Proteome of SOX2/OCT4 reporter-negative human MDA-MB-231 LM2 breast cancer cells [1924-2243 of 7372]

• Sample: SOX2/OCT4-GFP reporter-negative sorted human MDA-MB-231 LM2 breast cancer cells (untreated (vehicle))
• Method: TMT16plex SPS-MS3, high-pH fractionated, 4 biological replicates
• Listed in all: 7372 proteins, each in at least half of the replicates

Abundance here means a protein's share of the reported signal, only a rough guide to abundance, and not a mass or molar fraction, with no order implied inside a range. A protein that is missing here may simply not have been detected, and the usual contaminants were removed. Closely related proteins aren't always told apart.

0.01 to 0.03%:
{"Gene name": "AACS", "Protein": "Acetoacetyl-CoA synthetase"}
{"Gene name": "AARSD1", "Protein": "Alanyl-tRNA editing protein Aarsd1"}
{"Gene name": "ACBD5", "Protein": "Acyl-CoA-binding domain-containing protein 5"}
{"Gene name": "ADGRG1", "Protein": "Adhesion G-protein coupled receptor G1"}
{"Gene name": "AGTPBP1", "Protein": "Cytosolic carboxypeptidase 1"}
{"Gene name": "AIP", "Protein": "Peptidylprolyl isomerase"}
{"Gene name": "ANK2", "Protein": "Ankyrin 2, neuronal, isoform CRA_a"}
{"Gene name": "ANKS1A", "Protein": "Ankyrin repeat and SAM domain-containing protein 1A"}
{"Gene name": "ANTXR2", "Protein": "Anthrax toxin receptor 2"}
{"Gene name": "AP3M1", "Protein": "AP-3 complex subunit mu-1"}
{"Gene name": "ARHGAP10", "Protein": "Rho GTPase-activating protein 10"}
{"Gene name": "ARHGAP17", "Protein": "Rho GTPase-activating protein 17"}
{"Gene name": "ARHGEF16", "Protein": "Rho guanine nucleotide exchange factor 16"}
{"Gene name": "ARID4B", "Protein": "AT rich interactive domain 4B (RBP1-like), isoform CRA_d"}
{"Gene name": "ARPIN", "Protein": "Arpin"}
{"Gene name": "ATE1", "Protein": "Arginyl-tRNA--protein transferase 1"}
{"Gene name": "ATG2A", "Protein": "Autophagy-related protein 2 homolog A"}
{"Gene name": "ATP13A1", "Protein": "Cation-transporting ATPase"}
{"Gene name": "ATP2C1", "Protein": "Calcium-transporting ATPase type 2C member 1"}
{"Gene name": "ATP6V0D1", "Protein": "V-type proton ATPase subunit"}
{"Gene name": "B4E2S3", "Protein": "cDNA FLJ56561"}
{"Gene name": "B7Z2P6", "Protein": "cDNA FLJ55296, highly similar to Homo sapiens WD repeat domain 42A (WDR42A), mRNA"}
{"Gene name": "BACC1", "Protein": "BPTF-associated chromatin complex component 1"}
{"Gene name": "BCL2L2", "Protein": "Bcl-2-like protein 2"}
{"Gene name": "BLM", "Protein": "Bloom syndrome protein"}
{"Gene name": "BRAP", "Protein": "BRCA1-associated protein"}
{"Gene name": "BRD2", "Protein": "Bromodomain-containing protein 2"}
{"Gene name": "BUB3", "Protein": "Mitotic checkpoint protein BUB3"}
{"Gene name": "C17orf75", "Protein": "Protein Njmu-R1"}
{"Gene name": "C2CD5", "Protein": "KIAA0528 protein"}
{"Gene name": "CAMK1", "Protein": "Calcium/calmodulin-dependent protein kinase I, isoform CRA_a"}
{"Gene name": "CAPNS1", "Protein": "Calpain small subunit 1"}
{"Gene name": "CAPZA2", "Protein": "Capping protein (Actin filament) muscle Z-line, alpha 2"}
{"Gene name": "CASK", "Protein": "Peripheral plasma membrane protein CASK"}
{"Gene name": "CASP8", "Protein": "Caspase-8"}
{"Gene name": "CAV1", "Protein": "Caveolin"}
{"Gene name": "CAVIN2", "Protein": "Caveolae-associated protein 2"}
{"Gene name": "CBX1", "Protein": "Chromobox protein homolog 1"}
{"Gene name": "CC2D1B", "Protein": "Coiled-coil and C2 domain-containing protein 1B"}
{"Gene name": "CCDC124", "Protein": "Coiled-coil domain-containing protein 124"}
{"Gene name": "CCDC50", "Protein": "Coiled-coil domain-containing protein 50"}
{"Gene name": "CCNH", "Protein": "Cyclin-H"}
{"Gene name": "CEP97", "Protein": "Centrosomal protein of 97 kDa"}
{"Gene name": "CFAP298", "Protein": "Cilia- and flagella-associated protein 298"}
{"Gene name": "CFL2", "Protein": "Cofilin 2 (Muscle), isoform CRA_a"}
{"Gene name": "CHD1L", "Protein": "Chromodomain helicase DNA binding protein 1-like isoform A"}
{"Gene name": "CHML", "Protein": "Rab proteins geranylgeranyltransferase component A 2"}
{"Gene name": "CHMP7", "Protein": "Charged multivesicular body protein 7"}
{"Gene name": "CIAPIN1", "Protein": "Anamorsin"}
{"Gene name": "CNOT3", "Protein": "CCR4-NOT transcription complex, subunit 3, isoform CRA_a"}
{"Gene name": "CNP", "Protein": "2',3'-cyclic-nucleotide 3'-phosphodiesterase"}
{"Gene name": "COG4", "Protein": "Component of oligomeric golgi complex 4, isoform CRA_d"}
{"Gene name": "COG7", "Protein": "Conserved oligomeric Golgi complex subunit 7"}
{"Gene name": "COPS3", "Protein": "COP9 signalosome complex subunit 3"}
{"Gene name": "CRYZ", "Protein": "Quinone oxidoreductase"}
{"Gene name": "CSNK1A1", "Protein": "Casein kinase I isoform alpha"}
{"Gene name": "CSTF2", "Protein": "Cleavage stimulation factor subunit 2"}
{"Gene name": "CYRIB", "Protein": "CYFIP-related Rac1 interactor B"}
{"Gene name": "DAB2", "Protein": "Disabled homolog 2"}
{"Gene name": "DCAF7", "Protein": "DDB1- and CUL4-associated factor 7"}
{"Gene name": "DCP1A", "Protein": "mRNA-decapping enzyme 1A"}
{"Gene name": "DDAH1", "Protein": "N(G),N(G)-dimethylarginine dimethylaminohydrolase 1"}
{"Gene name": "DDX41", "Protein": "Probable ATP-dependent RNA helicase DDX41"}
{"Gene name": "DDX56", "Protein": "Probable ATP-dependent RNA helicase DDX56"}
{"Gene name": "DFNA5", "Protein": "Deafness, autosomal dominant 5, isoform CRA_a"}
{"Gene name": "DLD", "Protein": "Dihydrolipoyl dehydrogenase"}
{"Gene name": "DNAJB11", "Protein": "DnaJ homolog subfamily B member 11"}
{"Gene name": "DNAJB6", "Protein": "DnaJ homolog subfamily B member 6"}
{"Gene name": "DNTTIP1", "Protein": "Deoxynucleotidyltransferase terminal-interacting protein 1"}
{"Gene name": "DPF2", "Protein": "D4, zinc and double PHD fingers family 2, isoform CRA_a"}
{"Gene name": "DSG2", "Protein": "Desmoglein-2"}
{"Gene name": "EDC3", "Protein": "Enhancer of mRNA-decapping protein 3"}
{"Gene name": "EED", "Protein": "Polycomb protein EED"}
{"Gene name": "EGLN1", "Protein": "Hypoxia-inducible factor prolyl hydroxylase 2"}
{"Gene name": "EHMT2", "Protein": "Histone-lysine N-methyltransferase EHMT2"}
{"Gene name": "EIF2B5", "Protein": "Translation initiation factor eIF2B subunit epsilon"}
{"Gene name": "ENAH", "Protein": "Protein enabled homolog"}
{"Gene name": "EP400", "Protein": "E1A-binding protein p400"}
{"Gene name": "EPS8L2", "Protein": "Epidermal growth factor receptor kinase substrate 8-like protein 2"}
{"Gene name": "ERCC2", "Protein": "General transcription and DNA repair factor IIH helicase subunit XPD"}
{"Gene name": "ERRFI1", "Protein": "ERBB receptor feedback inhibitor 1"}
{"Gene name": "FAM136A", "Protein": "Protein FAM136A"}
{"Gene name": "FAM65A", "Protein": "Rho family-interacting cell polarization regulator 1"}
{"Gene name": "FCHO2", "Protein": "F-BAR domain only protein 2"}
{"Gene name": "FCHSD1", "Protein": "F-BAR and double SH3 domains protein 1"}
{"Gene name": "FKBP9", "Protein": "Peptidyl-prolyl cis-trans isomerase FKBP9"}
{"Gene name": "FRG1", "Protein": "Protein FRG1"}
{"Gene name": "FUBP3", "Protein": "HCG31253, isoform CRA_a"}
{"Gene name": "GABARAPL2", "Protein": "Gamma-aminobutyric acid receptor-associated protein-like 2"}
{"Gene name": "GALNT2", "Protein": "Polypeptide N-acetylgalactosaminyltransferase 2"}
{"Gene name": "GINS3", "Protein": "DNA replication complex GINS protein PSF3"}
{"Gene name": "GLO1", "Protein": "Lactoylglutathione lyase"}
{"Gene name": "GNPNAT1", "Protein": "Glucosamine 6-phosphate N-acetyltransferase"}
{"Gene name": "GOLM1", "Protein": "Golgi membrane protein 1"}
{"Gene name": "GPAT3", "Protein": "Glycerol-3-phosphate acyltransferase 3"}
{"Gene name": "GPATCH4", "Protein": "G patch domain-containing protein 4"}
{"Gene name": "GPX4", "Protein": "Glutathione peroxidase"}
{"Gene name": "GRHPR", "Protein": "Glyoxylate reductase/hydroxypyruvate reductase"}
{"Gene name": "GRPEL1", "Protein": "GrpE protein homolog 1, mitochondrial"}
{"Gene name": "GRWD1", "Protein": "Glutamate-rich WD repeat-containing protein 1"}
{"Gene name": "GSR", "Protein": "Glutathione reductase"}
{"Gene name": "GSTZ1", "Protein": "Maleylacetoacetate isomerase"}
{"Gene name": "GTF2E2", "Protein": "Transcription initiation factor IIE subunit beta"}
{"Gene name": "GTF2F1", "Protein": "General transcription factor IIF subunit 1"}
{"Gene name": "GYS1", "Protein": "Glycogen [starch] synthase"}
{"Gene name": "H2AC18", "Protein": "Histone H2A type 2-A"}
{"Gene name": "HAT1", "Protein": "Histone acetyltransferase type B catalytic subunit"}
{"Gene name": "HDAC1", "Protein": "Histone deacetylase"}
{"Gene name": "HDGFL2", "Protein": "Hepatoma-derived growth factor-related protein 2"}
{"Gene name": "HELZ", "Protein": "Probable helicase with zinc finger domain"}
{"Gene name": "HLTF", "Protein": "Helicase-like transcription factor"}
{"Gene name": "HNRNPA0", "Protein": "Heterogeneous nuclear ribonucleoprotein A0"}
{"Gene name": "HPF1", "Protein": "Histone PARylation factor 1"}
{"Gene name": "HSD17B10", "Protein": "Epididymis secretory sperm binding protein"}
{"Gene name": "HSPB1", "Protein": "Heat shock protein beta-1"}
{"Gene name": "HSPBP1", "Protein": "Hsp70-binding protein 1"}
{"Gene name": "IFIT3", "Protein": "Interferon-induced protein with tetratricopeptide repeats 3, isoform CRA_a"}
{"Gene name": "IGF2BP2", "Protein": "Insulin-like growth factor 2 mRNA-binding protein 2"}
{"Gene name": "IL18", "Protein": "Interleukin-18"}
{"Gene name": "IMPA1", "Protein": "Inositol monophosphatase 1"}
{"Gene name": "INTS1", "Protein": "Integrator complex subunit 1"}
{"Gene name": "INTS13", "Protein": "Integrator complex subunit 13"}
{"Gene name": "INTS3", "Protein": "Integrator complex subunit 3"}
{"Gene name": "IQGAP2", "Protein": "IQ motif containing GTPase activating protein 2, isoform CRA_b"}
{"Gene name": "IREB2", "Protein": "Iron-responsive element binding protein 2, isoform CRA_a"}
{"Gene name": "IRS1", "Protein": "Insulin receptor substrate 1"}
{"Gene name": "ISOC1", "Protein": "Isochorismatase domain-containing protein 1"}
{"Gene name": "ITGB5", "Protein": "Integrin beta-5"}
{"Gene name": "JAG1", "Protein": "Protein jagged-1"}
{"Gene name": "KAT7", "Protein": "Histone acetyltransferase KAT7"}
{"Gene name": "KDM5A", "Protein": "Lysine-specific demethylase 5A"}
{"Gene name": "KHDC4", "Protein": "KH homology domain-containing protein 4"}
{"Gene name": "KIAA1143", "Protein": "KIAA1143, isoform CRA_a"}
{"Gene name": "KIF1C", "Protein": "Kinesin-like protein KIF1C"}
{"Gene name": "KIF7", "Protein": "Kinesin-like protein KIF7"}
{"Gene name": "LEO1", "Protein": "RNA polymerase-associated protein LEO1"}
{"Gene name": "LIMD1", "Protein": "LIM domain-containing protein 1"}
{"Gene name": "LMAN2", "Protein": "cDNA FLJ75774, highly similar to Homo sapiens lectin, mannose-binding 2 (LMAN2), mRNA"}
{"Gene name": "LPCAT1", "Protein": "Lysophosphatidylcholine acyltransferase 1"}
{"Gene name": "LRCH3", "Protein": "DISP complex protein LRCH3"}
{"Gene name": "LRRC42", "Protein": "Leucine-rich repeat-containing protein 42"}
{"Gene name": "LSG1", "Protein": "Large subunit GTPase 1 homolog"}
{"Gene name": "LSM2", "Protein": "U6 snRNA-associated Sm-like protein LSm2"}
{"Gene name": "LTN1", "Protein": "E3 ubiquitin-protein ligase listerin"}
{"Gene name": "MAPK8", "Protein": "Mitogen-activated protein kinase 8"}
{"Gene name": "MAPRE2", "Protein": "Microtubule-associated protein RP/EB family member 2"}
{"Gene name": "MBNL1", "Protein": "Muscleblind-like protein 1"}
{"Gene name": "MEN", "Protein": "MEN protein"}
{"Gene name": "METAP1", "Protein": "Methionine aminopeptidase 1"}
{"Gene name": "METTL3", "Protein": "N(6)-adenosine-methyltransferase catalytic subunit METTL3"}
{"Gene name": "MGA", "Protein": "MAX gene-associated protein"}
{"Gene name": "MLH1", "Protein": "Hypothetical rhabdomyosarcoma antigen MU-RMS-40.5"}
{"Gene name": "MOB1B", "Protein": "MOB kinase activator 1B"}
{"Gene name": "MORC2", "Protein": "ATPase MORC2"}
{"Gene name": "MORF4L2", "Protein": "cDNA FLJ44127 fis, clone THYMU2006420, highly similar to Mortality factor 4-like protein 2"}
{"Gene name": "MPDZ", "Protein": "Multiple PDZ domain protein"}
{"Gene name": "MRI1", "Protein": "Methylthioribose-1-phosphate isomerase"}
{"Gene name": "MTMR6", "Protein": "Phosphatidylinositol-3,5-bisphosphate 3-phosphatase MTMR6"}
{"Gene name": "MTX2", "Protein": "Metaxin-2"}
{"Gene name": "MUC5AC", "Protein": "Mucin-5AC"}
{"Gene name": "MYDGF", "Protein": "Myeloid-derived growth factor"}
{"Gene name": "NBN", "Protein": "Nibrin"}
{"Gene name": "NCBP3", "Protein": "Nuclear cap-binding protein subunit 3"}
{"Gene name": "NCKIPSD", "Protein": "NCK-interacting protein with SH3 domain"}
{"Gene name": "NDRG3", "Protein": "cDNA FLJ54521, highly similar to Protein NDRG3"}
{"Gene name": "NECAP2", "Protein": "Adaptin ear-binding coat-associated protein 2"}
{"Gene name": "NEDD1", "Protein": "cDNA FLJ75002, highly similar to Homo sapiens, neural cell expressed,developmentally down-regulated gene 1"}
{"Gene name": "NES", "Protein": "Nestin, isoform CRA_c"}
{"Gene name": "NHERF2", "Protein": "Na(+)/H(+) exchange regulatory cofactor NHE-RF2"}
{"Gene name": "NMI", "Protein": "N-myc-interactor"}
{"Gene name": "NRBP1", "Protein": "Nuclear receptor-binding protein"}
{"Gene name": "NT5DC1", "Protein": "5'-nucleotidase domain-containing protein 1"}
{"Gene name": "NUDT21", "Protein": "cDNA, FLJ93125, highly similar to Homo sapiens cleavage and polyadenylation specific factor 5, 25 kDa(CPSF5), mRNA"}
{"Gene name": "NUDT9", "Protein": "Putative nudix hydrolyase"}
{"Gene name": "NUP62", "Protein": "Nuclear pore glycoprotein p62"}
{"Gene name": "OCIAD2", "Protein": "OCIA domain-containing protein 2"}
{"Gene name": "OGFOD1", "Protein": "Prolyl 3-hydroxylase OGFOD1"}
{"Gene name": "OSBPL11", "Protein": "Oxysterol-binding protein-related protein 11"}
{"Gene name": "OSBPL9", "Protein": "Oxysterol-binding protein"}
{"Gene name": "OSTF1", "Protein": "Osteoclast-stimulating factor 1"}
{"Gene name": "P3H2", "Protein": "Prolyl 3-hydroxylase 2"}
{"Gene name": "PC", "Protein": "Pyruvate carboxylase, mitochondrial"}
{"Gene name": "PDE4DIP", "Protein": "Myomegalin"}
{"Gene name": "PDLIM5", "Protein": "PDZ and LIM domain protein 5"}
{"Gene name": "PGLS", "Protein": "6-phosphogluconolactonase"}
{"Gene name": "PHLDB1", "Protein": "Pleckstrin homology-like domain, family B, member 1, isoform CRA_c"}
{"Gene name": "PITPNA", "Protein": "Phosphatidylinositol transfer protein alpha isoform"}
{"Gene name": "PLAU", "Protein": "Urokinase-type plasminogen activator"}
{"Gene name": "PLOD2", "Protein": "Procollagen-lysine,2-oxoglutarate 5-dioxygenase 2"}
{"Gene name": "PLP2", "Protein": "Proteolipid protein 2"}
{"Gene name": "PLPBP", "Protein": "Pyridoxal phosphate homeostasis protein"}
{"Gene name": "PML", "Protein": "Protein PML"}
{"Gene name": "POC5", "Protein": "Centrosomal protein POC5"}
{"Gene name": "POLE", "Protein": "DNA polymerase epsilon catalytic subunit A"}
{"Gene name": "POLR3A", "Protein": "DNA-directed RNA polymerase III subunit RPC1"}
{"Gene name": "PPP1R13L", "Protein": "Protein phosphatase 1, regulatory (Inhibitor) subunit 13 like, isoform CRA_a"}
{"Gene name": "PPP4R2", "Protein": "Serine/threonine-protein phosphatase 4 regulatory subunit 2"}
{"Gene name": "PRDX4", "Protein": "Peroxiredoxin-4"}
{"Gene name": "PRMT3", "Protein": "Protein arginine N-methyltransferase 3"}
{"Gene name": "PRPF19", "Protein": "Pre-mRNA-processing factor 19"}
{"Gene name": "PSMA2", "Protein": "Proteasome subunit alpha type-2"}
{"Gene name": "PSMA3", "Protein": "Proteasome subunit alpha type-3"}
{"Gene name": "PSMB3", "Protein": "Proteasome subunit beta type-3"}
{"Gene name": "PSMD10", "Protein": "26S proteasome non-ATPase regulatory subunit 10"}
{"Gene name": "PSMG1", "Protein": "Proteasome assembly chaperone 1"}
{"Gene name": "PTGR1", "Protein": "Leukotriene B4 12-hydroxydehydrogenase, isoform CRA_a"}
{"Gene name": "PTK2", "Protein": "Focal adhesion kinase 1"}
{"Gene name": "PTK7", "Protein": "Inactive tyrosine-protein kinase 7"}
{"Gene name": "PTPN14", "Protein": "Tyrosine-protein phosphatase non-receptor type 14"}
{"Gene name": "PUM2", "Protein": "Pumilio homolog 2"}
{"Gene name": "QRICH1", "Protein": "Glutamine-rich 1"}
{"Gene name": "RAB14", "Protein": "Ras-related protein Rab-14"}
{"Gene name": "RAB21", "Protein": "RAB21, member RAS oncogene family, isoform CRA_a"}
{"Gene name": "RAB35", "Protein": "Ras-related protein Rab-35"}
{"Gene name": "RAE1", "Protein": "mRNA export factor RAE1"}
{"Gene name": "RAP1B", "Protein": "RAP1B, member of RAS oncogene family, isoform CRA_a"}
{"Gene name": "REEP5", "Protein": "Receptor expression-enhancing protein 5"}
{"Gene name": "REPS1", "Protein": "RalBP1-associated Eps domain-containing protein 1"}
{"Gene name": "RGS10", "Protein": "Regulator of G-protein signaling 10"}
{"Gene name": "RIMOC1", "Protein": "RAB7A-interacting MON1-CCZ1 complex subunit 1"}
{"Gene name": "RIPK1", "Protein": "Receptor-interacting serine/threonine-protein kinase 1"}
{"Gene name": "RPL14", "Protein": "RPL14 protein"}
{"Gene name": "RPL15", "Protein": "Ribosomal protein L15"}
{"Gene name": "RPS24", "Protein": "40S ribosomal protein S24"}
{"Gene name": "SASH1", "Protein": "SAM and SH3 domain-containing protein 1"}
{"Gene name": "SCAF4", "Protein": "Splicing factor, arginine/serine-rich 15"}
{"Gene name": "SCRN3", "Protein": "Secernin-3"}
{"Gene name": "SCYL1", "Protein": "N-terminal kinase-like protein"}
{"Gene name": "SDF4", "Protein": "Stromal cell derived factor 4, isoform CRA_c"}
{"Gene name": "SDHA", "Protein": "Succinate dehydrogenase [ubiquinone] flavoprotein subunit, mitochondrial"}
{"Gene name": "SEC22B", "Protein": "Vesicle-trafficking protein SEC22b"}
{"Gene name": "SEC24A", "Protein": "Protein transport protein Sec24A"}
{"Gene name": "SEC24B", "Protein": "Protein transport protein Sec24B"}
{"Gene name": "SEC61A1", "Protein": "cDNA FLJ59739, highly similar to Protein transport protein Sec61 subunit alpha isoform 1"}
{"Gene name": "SEMA7A", "Protein": "Semaphorin-7A"}
{"Gene name": "SERPINB8", "Protein": "Serpin B8"}
{"Gene name": "SERPINE2", "Protein": "cDNA FLJ51896, highly similar to Glia-derived nexin"}
{"Gene name": "SETD3", "Protein": "Actin-histidine N-methyltransferase"}
{"Gene name": "SHMT1", "Protein": "Serine hydroxymethyltransferase, cytosolic"}
{"Gene name": "SLAIN2", "Protein": "SLAIN motif-containing protein 2"}
{"Gene name": "SLC12A4", "Protein": "Solute carrier family 12 member 4"}
{"Gene name": "SLC4A1AP", "Protein": "Kanadaptin"}
{"Gene name": "SLC4A2", "Protein": "Anion exchange protein"}
{"Gene name": "SMARCAD1", "Protein": "SWI/SNF-related matrix-associated actin-dependent regulator of chromatin subfamily A containing DEAD/H box 1"}
{"Gene name": "SMG6", "Protein": "Telomerase-binding protein EST1A"}
{"Gene name": "SMU1", "Protein": "WD40 repeat-containing protein SMU1"}
{"Gene name": "SMURF2", "Protein": "E3 ubiquitin-protein ligase SMURF2"}
{"Gene name": "SNRNP40", "Protein": ""}
{"Gene name": "SNRPD3", "Protein": "Small nuclear ribonucleoprotein Sm D3"}
{"Gene name": "SNX12", "Protein": "Sorting nexin-12"}
{"Gene name": "SNX2", "Protein": "Sorting nexin-2"}
{"Gene name": "SNX8", "Protein": "cDNA, FLJ96764, highly similar to Homo sapiens sorting nexin 8 (SNX8), mRNA"}
{"Gene name": "SORD", "Protein": "Epididymis secretory sperm binding protein Li 95n"}
{"Gene name": "SP1", "Protein": "Transcription factor Sp1"}
{"Gene name": "SPIN1", "Protein": "Spindlin-1"}
{"Gene name": "SPTLC1", "Protein": "Serine palmitoyltransferase, long chain base subunit 1, isoform CRA_a"}
{"Gene name": "SRM", "Protein": "Spermidine synthase"}
{"Gene name": "SRP9", "Protein": "Signal recognition particle 9 kDa protein"}
{"Gene name": "STAT2", "Protein": "Signal transducer and activator of transcription"}
{"Gene name": "STT3A", "Protein": "Dolichyl-diphosphooligosaccharide--protein glycosyltransferase subunit STT3A"}
{"Gene name": "STUB1", "Protein": "E3 ubiquitin-protein ligase CHIP"}
{"Gene name": "SUCLG1", "Protein": "Succinate--CoA ligase [ADP/GDP-forming] subunit alpha, mitochondrial"}
{"Gene name": "SUN1", "Protein": "SUN domain-containing protein 1"}
{"Gene name": "SURF6", "Protein": "Surfeit locus protein 6"}
{"Gene name": "SYAP1", "Protein": "cDNA, FLJ95525, highly similar to Homo sapiens synapse associated protein 1, SAP47 homolog (Drosophila) (SYAP1), mRNA"}
{"Gene name": "SYNE3", "Protein": "Nesprin-3"}
{"Gene name": "TAX1BP1", "Protein": "cDNA FLJ56149, highly similar to Tax1-binding protein 1"}
{"Gene name": "TBC1D10B", "Protein": "TBC1 domain family member 10B"}
{"Gene name": "TBC1D2B", "Protein": "TBC1 domain family member 2B"}
{"Gene name": "TBCB", "Protein": "Tubulin-folding cofactor B"}
{"Gene name": "TCF20", "Protein": "Transcription factor 20 (AR1), isoform CRA_b"}
{"Gene name": "TCF25", "Protein": "Ribosome quality control complex subunit TCF25"}
{"Gene name": "TELO2", "Protein": "Telomere length regulation protein TEL2 homolog"}
{"Gene name": "TERF2IP", "Protein": "Telomeric repeat-binding factor 2-interacting protein 1"}
{"Gene name": "THADA", "Protein": "tRNA (32-2'-O)-methyltransferase regulator THADA"}
{"Gene name": "THOC6", "Protein": "THO complex subunit 6"}
{"Gene name": "TIAL1", "Protein": "Nucleolysin TIAR"}
{"Gene name": "TIPRL", "Protein": "TIP41-like protein"}
{"Gene name": "TLN2", "Protein": "Talin-2"}
{"Gene name": "TM9SF2", "Protein": "Transmembrane 9 superfamily member"}
{"Gene name": "TMED9", "Protein": "cDNA, FLJ93804, highly similar to Homo sapiens gp25L2 protein (HSGP25L2G), mRNA"}
{"Gene name": "TMEM59", "Protein": "Transmembrane protein 59, isoform CRA_e"}
{"Gene name": "TOE1", "Protein": "Target of EGR1 protein 1"}
{"Gene name": "TP53", "Protein": "Cellular tumor antigen p53"}
{"Gene name": "TRIM26", "Protein": "Tripartite motif-containing protein 26"}
{"Gene name": "TRIM47", "Protein": "E3 ubiquitin-protein ligase TRIM47"}
{"Gene name": "TRIP13", "Protein": "Pachytene checkpoint protein 2 homolog"}
{"Gene name": "TRMT10C", "Protein": "tRNA methyltransferase 10 homolog C"}
{"Gene name": "TSEN34", "Protein": "tRNA-splicing endonuclease subunit Sen34"}
{"Gene name": "TSNAX", "Protein": "Translin-associated factor X, isoform CRA_c"}
{"Gene name": "TTC4", "Protein": "Tetratricopeptide repeat protein 4"}
{"Gene name": "TUBA4A", "Protein": "Tubulin alpha-4A chain"}
{"Gene name": "TUFM", "Protein": "Epididymis secretory sperm binding protein"}
{"Gene name": "TXNDC17", "Protein": "Testicular tissue protein Li 214"}
{"Gene name": "UAP1L1", "Protein": "UDP-N-acetylhexosamine pyrophosphorylase-like protein 1"}
{"Gene name": "UBA3", "Protein": "NEDD8-activating enzyme E1 catalytic subunit"}
{"Gene name": "UBE2K", "Protein": "Ubiquitin-conjugating enzyme E2 K"}
{"Gene name": "UBE2Q1", "Protein": "Ubiquitin-conjugating enzyme E2 Q1"}
{"Gene name": "UBE2T", "Protein": "Ubiquitin-conjugating enzyme E2 T"}
{"Gene name": "UBFD1", "Protein": "Ubiquitin domain-containing protein UBFD1"}
{"Gene name": "UBLCP1", "Protein": "Ubiquitin-like domain-containing CTD phosphatase 1"}
{"Gene name": "UCHL5", "Protein": "Ubiquitin carboxyl-terminal hydrolase isozyme L5"}
{"Gene name": "UFD1", "Protein": "Ubiquitin recognition factor in ER-associated degradation protein 1"}
{"Gene name": "UROD", "Protein": "Uroporphyrinogen decarboxylase"}
{"Gene name": "UTP11", "Protein": "Probable U3 small nucleolar RNA-associated protein 11"}
{"Gene name": "UTP15", "Protein": "U3 small nucleolar RNA-associated protein 15 homolog"}
{"Gene name": "VAPB", "Protein": "VAMP (Vesicle-associated membrane protein)-associated protein B and C"}
{"Gene name": "VPS45", "Protein": "Vacuolar protein sorting-associated protein 45"}
{"Gene name": "VTA1", "Protein": "Chromosome 6 open reading frame 55, isoform CRA_b"}
{"Gene name": "WASF2", "Protein": "Actin-binding protein WASF2"}
{"Gene name": "WDFY3", "Protein": "WD repeat and FYVE domain containing 3, isoform CRA_a"}
{"Gene name": "WDR26", "Protein": "WD repeat-containing protein 26"}
{"Gene name": "WDR45B", "Protein": "WD repeat domain phosphoinositide-interacting protein 3"}
{"Gene name": "WDR6", "Protein": "WD repeat-containing protein 6"}
{"Gene name": "XPO4", "Protein": "Exportin-4"}
{"Gene name": "YBX3", "Protein": "Y-box-binding protein 3"}
{"Gene name": "ZC3H4", "Protein": "Zinc finger CCCH domain-containing protein 4"}
{"Gene name": "ZFYVE1", "Protein": "Zinc finger FYVE domain-containing protein 1"}
{"Gene name": "ZRANB2", "Protein": "Zinc finger Ran-binding domain-containing protein 2"}
{"Gene name": "ZZEF1", "Protein": "Zinc finger ZZ-type and EF-hand domain-containing protein 1"}